GLYMA_11G153800 Annexin in Glycine max

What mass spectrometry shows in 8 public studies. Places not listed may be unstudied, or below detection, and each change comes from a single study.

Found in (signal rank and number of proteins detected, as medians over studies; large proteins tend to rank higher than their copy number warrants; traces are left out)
alternative protein food [no. 59 of 4300 (1 study)]
miso (microbial community with Glycine max) [no. 39 of 1200 (1 study)]
tofu [no. 47 of 1300 (1 study)]
seed [no. 60 of 1800 (2 studies, 56 to 63)]
tempeh (microbial community with Glycine max) [no. 64 of 1100 (1 study)]
radicle [no. 320 of 3100 (1 study)]
soy milk [no. 74 of 160 (1 study)]

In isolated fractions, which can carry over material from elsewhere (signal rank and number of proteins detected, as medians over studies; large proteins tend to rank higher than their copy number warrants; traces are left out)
seed, protein isolate [no. 31 of 220 (1 study)]

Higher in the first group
flooding (2 days) vs non-flooded, in mutant line, in roots including hypocotyl of 4-day-old soybean seedlings, flooding-tolerant mutant line: 3.7-fold (n=3)